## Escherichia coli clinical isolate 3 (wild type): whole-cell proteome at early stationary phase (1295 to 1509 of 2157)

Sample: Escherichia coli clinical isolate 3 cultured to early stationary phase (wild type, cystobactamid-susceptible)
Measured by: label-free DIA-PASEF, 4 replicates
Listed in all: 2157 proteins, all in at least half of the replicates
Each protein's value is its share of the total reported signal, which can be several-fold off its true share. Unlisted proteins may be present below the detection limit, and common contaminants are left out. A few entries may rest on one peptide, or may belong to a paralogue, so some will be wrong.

| symbol | description | abundance (ppm) |
| --- | --- | --- |
| yiiQ | Uncharacterized protein YiiQ | 69 |
| gltD | Glutamate synthase [NADPH] small chain | 69 |
| yejA | Uncharacterized protein YejA | 69 |
| pgpC | Phosphatidylglycerophosphatase C | 69 |
| amyA | Cytoplasmic alpha-amylase | 69 |
| djlA | Co-chaperone protein DjlA | 68 |
| hybE | Hydrogenase-2 operon protein HybE | 68 |
| yahJ | Uncharacterized protein YahJ | 68 |
| ykgE | Uncharacterized protein YkgE | 68 |
| apaH | Bis(5'-nucleosyl)-tetraphosphatase [symmetrical] | 67 |
| ubiD | 3-octaprenyl-4-hydroxybenzoate carboxy-lyase | 67 |
| damX | Cell division protein DamX | 67 |
| hycE | Formate hydrogenlyase subunit 5 | 67 |
| trpR | Trp operon repressor | 67 |
| loiP | Metalloprotease LoiP | 67 |
| mobB | Molybdopterin-guanine dinucleotide biosynthesis adapter protein | 66 |
| ygeA | Broad specificity amino-acid racemase YgeA | 66 |
| lysC | Lysine-sensitive aspartokinase 3 | 66 |
| degQ | Periplasmic pH-dependent serine endoprotease DegQ | 66 |
| yidQ | Uncharacterized protein YidQ | 66 |
| yejF | Uncharacterized ABC transporter ATP-binding protein YejF | 66 |
| argD | Acetylornithine/succinyldiaminopimelate aminotransferase | 66 |
| ushA | Protein UshA | 65 |
| folC | Dihydrofolate synthase/folylpolyglutamate synthase | 65 |
| cstA | Peptide transporter CstA | 65 |
| aegA | Putative oxidoreductase AegA | 65 |
| hisJ | Histidine-binding periplasmic protein | 65 |
| nagE | PTS system N-acetylglucosamine-specific EIICBA component | 65 |
| dosC | Diguanylate cyclase DosC | 65 |
| ycaC | Probable hydrolase YcaC | 65 |
| ygfK | Putative oxidoreductase YgfK | 64 |
| tus | DNA replication terminus site-binding protein | 64 |
| yecJ | Uncharacterized protein YecJ | 64 |
| ydcJ | 2-oxoadipate dioxygenase/decarboxylase | 64 |
| cysN | Sulfate adenylyltransferase subunit 1 | 64 |
| yoaH | UPF0181 protein YoaH | 63 |
| ydjF | Uncharacterized HTH-type transcriptional regulator YdjF | 63 |
| folB | Dihydroneopterin aldolase | 63 |
| tehB | Tellurite methyltransferase | 63 |
| pqqL | Probable zinc protease PqqL | 63 |
| yciN | Protein YciN | 63 |
| narV | Respiratory nitrate reductase 2 gamma chain | 63 |
| rihC | Non-specific ribonucleoside hydrolase RihC | 63 |
| rffG | dTDP-glucose 4,6-dehydratase 2 | 63 |
| ygjR | Uncharacterized oxidoreductase YgjR | 63 |
| menF | Isochorismate synthase MenF | 62 |
| yjiA | Zinc chaperone YjiA | 62 |
| yqfB | N(4)-acetylcytidine amidohydrolase | 62 |
| coaA | Pantothenate kinase | 62 |
| csqR | HTH-type transcriptional repressor CsqR | 62 |
| tsaB | tRNA threonylcarbamoyladenosine biosynthesis protein TsaB | 62 |
| yacL | UPF0231 protein YacL | 61 |
| mdtA | Multidrug resistance protein MdtA | 61 |
| yeiQ | Uncharacterized oxidoreductase YeiQ | 61 |
| murA | UDP-N-acetylglucosamine 1-carboxyvinyltransferase | 61 |
| yfbR | 5'-deoxynucleotidase YfbR | 61 |
| glpR | Glycerol-3-phosphate regulon repressor | 61 |
| xylB | Xylulose kinase | 61 |
| mog | Molybdopterin adenylyltransferase | 61 |
| aroD | 3-dehydroquinate dehydratase | 61 |
| tatD | 3'-5' ssDNA/RNA exonuclease TatD | 61 |
| yedP | Mannosyl-3-phosphoglycerate phosphatase | 61 |
| hisF | Imidazole glycerol phosphate synthase subunit HisF | 61 |
| yeiE | Uncharacterized HTH-type transcriptional regulator YeiE | 61 |
| ybhJ | Uncharacterized protein YbhJ | 60 |
| lhgD | L-2-hydroxyglutarate dehydrogenase | 60 |
| hha | Hemolysin expression-modulating protein Hha | 60 |
| betA | Oxygen-dependent choline dehydrogenase | 60 |
| xylA | Xylose isomerase | 60 |
| metN | Methionine import ATP-binding protein MetN | 60 |
| narI | Respiratory nitrate reductase 1 gamma chain | 60 |
| ybiT | Probable ATP-binding protein YbiT | 60 |
| dinI | DNA damage-inducible protein I | 60 |
| bluR | HTH-type transcriptional repressor BluR | 60 |
| insE1/insE2/insE3/… | Transposase InsE for insertion sequence IS3A | 60 |
| potG | Putrescine transport ATP-binding protein PotG | 59 |
| iscA | Iron-binding protein IscA | 59 |
| exbB | Biopolymer transport protein ExbB | 59 |
| rimJ | [Ribosomal protein uS5]-alanine N-acetyltransferase | 59 |
| ynfL | Uncharacterized HTH-type transcriptional regulator YnfL | 59 |
| dgoR | Galactonate operon transcriptional repressor | 59 |
| yqjK | Uncharacterized protein YqjK | 59 |
| fixC | Protein FixC | 59 |
| dmsB | Anaerobic dimethyl sulfoxide reductase chain B | 58 |
| yagU | Inner membrane protein YagU | 58 |
| dppD | Dipeptide transport ATP-binding protein DppD | 58 |
| infA | Translation initiation factor IF-1 | 57 |
| yeaO | Uncharacterized protein YeaO | 57 |
| mpaA | Murein peptide amidase A | 56 |
| yigA | Uncharacterized protein YigA | 56 |
| sanA | Protein SanA | 56 |
| dkgB | Methylglyoxal reductase DkgB | 56 |
| tcyJ | L-cystine-binding protein TcyJ | 56 |
| mfd | Transcription-repair-coupling factor | 55 |
| yfcC | Putative basic amino acid antiporter YfcC | 55 |
| yrdA | Protein YrdA | 55 |
| ypeA | Acetyltransferase YpeA | 55 |
| ybhC | Putative acyl-CoA thioester hydrolase YbhC | 55 |
| yiaG | Uncharacterized HTH-type transcriptional regulator YiaG | 55 |
| paeA | Polyamine export protein | 55 |
| ycgM | Oxaloacetate tautomerase YcgM | 55 |
| yciT | Uncharacterized HTH-type transcriptional regulator YciT | 55 |
| yjgH | RutC family protein YjgH | 54 |
| yjbB | Putative inorganic phosphate export protein YjbB | 54 |
| gpr | L-glyceraldehyde 3-phosphate reductase | 54 |
| citF | Citrate lyase alpha chain | 54 |
| yqgF | Putative pre-16S rRNA nuclease | 54 |
| pitA | Low-affinity inorganic phosphate transporter PitA | 54 |
| rbn | Ribonuclease BN | 54 |
| rlmE | Ribosomal RNA large subunit methyltransferase E | 54 |
| tilS | tRNA(Ile)-lysidine synthase | 53 |
| ybiW | Probable dehydratase YbiW | 53 |
| ugpC | sn-glycerol-3-phosphate import ATP-binding protein UgpC | 53 |
| cpxP | Periplasmic protein CpxP | 53 |
| yidA | Sugar phosphatase YidA | 53 |
| nfsA | Oxygen-insensitive NADPH nitroreductase | 52 |
| nupC | Nucleoside permease NupC | 52 |
| narW | Probable nitrate reductase molybdenum cofactor assembly chaperone NarW | 52 |
| glgB | 1,4-alpha-glucan branching enzyme GlgB | 52 |
| aroA | 3-phosphoshikimate 1-carboxyvinyltransferase | 52 |
| dadX | Alanine racemase, catabolic | 52 |
| aldA | Lactaldehyde dehydrogenase | 52 |
| yfaY | NMN amidohydrolase-like protein YfaY | 52 |
| metB | Cystathionine gamma-synthase | 52 |
| cecR | HTH-type transcriptional dual regulator CecR | 52 |
| pflA | Pyruvate formate-lyase 1-activating enzyme | 52 |
| pncC | Nicotinamide-nucleotide amidohydrolase PncC | 52 |
| glgX | Glycogen debranching enzyme | 52 |
| elaA | Protein ElaA | 52 |
| gsk | Guanosine-inosine kinase | 52 |
| dlgD | 2,3-diketo-L-gulonate reductase | 52 |
| surE | 5'/3'-nucleotidase SurE | 51 |
| selA | L-seryl-tRNA(Sec) selenium transferase | 51 |
| ygfM | Uncharacterized protein YgfM | 51 |
| selD | Selenide, water dikinase | 51 |
| yeeA | Inner membrane protein YeeA | 51 |
| norR | Anaerobic nitric oxide reductase transcription regulator NorR | 51 |
| moaD | Molybdopterin synthase sulfur carrier subunit | 51 |
| ygeN | Putative uncharacterized protein YgeN | 51 |
| yaeP | UPF0253 protein YaeP | 51 |
| torS | Sensor protein TorS | 51 |
| yaeQ | Uncharacterized protein YaeQ | 50 |
| ugpB | sn-glycerol-3-phosphate-binding periplasmic protein UgpB | 50 |
| ybdM | Uncharacterized protein YbdM | 50 |
| mipA | MltA-interacting protein | 50 |
| lasT | Uncharacterized tRNA/rRNA methyltransferase LasT | 50 |
| agaR | Putative aga operon transcriptional repressor | 50 |
| yddH | Uncharacterized protein YddH | 50 |
| dcrB | Inner membrane lipoprotein DcrB | 50 |
| rdsA | Ribosomal RNA dihydrouridine synthase | 50 |
| xdhB | Putative xanthine dehydrogenase FAD-binding subunit XdhB | 50 |
| cysG | Siroheme synthase | 50 |
| pdeK | Probable cyclic di-GMP phosphodiesterase PdeK | 50 |
| rbsA | Ribose import ATP-binding protein RbsA | 50 |
| purM | Phosphoribosylformylglycinamidine cyclo-ligase | 50 |
| ycjG | L-Ala-D/L-Glu epimerase | 50 |
| corA | Magnesium transport protein CorA | 49 |
| ycjW | Uncharacterized HTH-type transcriptional regulator YcjW | 49 |
| ybiU | Uncharacterized protein YbiU | 49 |
| yfiH | Purine nucleoside phosphorylase YfiH | 49 |
| sfsA | Sugar fermentation stimulation protein A | 49 |
| ycjF | UPF0283 membrane protein YcjF | 49 |
| queC | 7-cyano-7-deazaguanine synthase | 49 |
| ampD | 1,6-anhydro-N-acetylmuramyl-L-alanine amidase AmpD | 49 |
| gph | Phosphoglycolate phosphatase | 49 |
| ylaC | Inner membrane protein YlaC | 49 |
| rapZ | RNase adapter protein RapZ | 49 |
| mqsA | Antitoxin MqsA | 49 |
| araF | L-arabinose-binding periplasmic protein | 49 |
| bioD1 | ATP-dependent dethiobiotin synthetase BioD 1 | 49 |
| metAS | Homoserine O-succinyltransferase | 48 |
| sapF | Putrescine export system ATP-binding protein SapF | 48 |
| narQ | Nitrate/nitrite sensor protein NarQ | 48 |
| mhpC | 2-hydroxy-6-oxononadienedioate/2-hydroxy-6-oxononatrienedioate hydrolase | 48 |
| pepB | Peptidase B | 48 |
| ddlB | D-alanine--D-alanine ligase B | 48 |
| soxR | Redox-sensitive transcriptional activator SoxR | 48 |
| paoB | Aldehyde oxidoreductase FAD-binding subunit PaoB | 47 |
| gudP | Probable galactarate/D-glucarate transporter GudP | 47 |
| otnK | 3-oxo-tetronate kinase | 47 |
| phoU | Phosphate-specific transport system accessory protein PhoU | 47 |
| yajD | Putative HNH nuclease YajD | 47 |
| yfcF | Glutathione S-transferase YfcF | 47 |
| yjiL | Uncharacterized protein YjiL | 47 |
| codA | Cytosine deaminase | 47 |
| fadH | 2,4-dienoyl-CoA reductase [(2E)-enoyl-CoA-producing] | 47 |
| ispH | 4-hydroxy-3-methylbut-2-enyl diphosphate reductase | 47 |
| gstA | Glutathione S-transferase GstA | 46 |
| mlaC | Intermembrane phospholipid transport system binding protein MlaC | 46 |
| syd | Protein Syd | 46 |
| mukF | Chromosome partition protein MukF | 46 |
| preT | NAD-dependent dihydropyrimidine dehydrogenase subunit PreT | 46 |
| ddpA | Probable D,D-dipeptide-binding periplasmic protein DdpA | 46 |
| menC | o-succinylbenzoate synthase | 46 |
| mtfA | Mlc titration factor A | 46 |
| murR | HTH-type transcriptional regulator MurR | 46 |
| edd | Phosphogluconate dehydratase | 46 |
| ygfA | 5-formyltetrahydrofolate cyclo-ligase | 45 |
| uxaC | Uronate isomerase | 45 |
| rbsK | Ribokinase | 45 |
| hipA | Serine/threonine-protein kinase toxin HipA | 45 |
| yegS | Lipid kinase YegS | 45 |
| ptrB | Protease 2 | 45 |
| yebV | Uncharacterized protein YebV | 44 |
| rhmD | L-rhamnonate dehydratase | 44 |
| mscK | Mechanosensitive channel MscK | 44 |
| dusC | tRNA-dihydrouridine(16) synthase | 44 |
| mqsR | mRNA interferase toxin MqsR | 44 |
| mdfA | Multidrug transporter MdfA | 44 |
| lptA | Lipopolysaccharide export system protein LptA | 44 |
| pspF | Psp operon transcriptional activator | 44 |
| ldcA | Murein tetrapeptide carboxypeptidase | 44 |
| pqiB | Intermembrane transport protein PqiB | 44 |
| manA | Mannose-6-phosphate isomerase | 44 |
| ycaO | Ribosomal protein S12 methylthiotransferase accessory factor YcaO | 44 |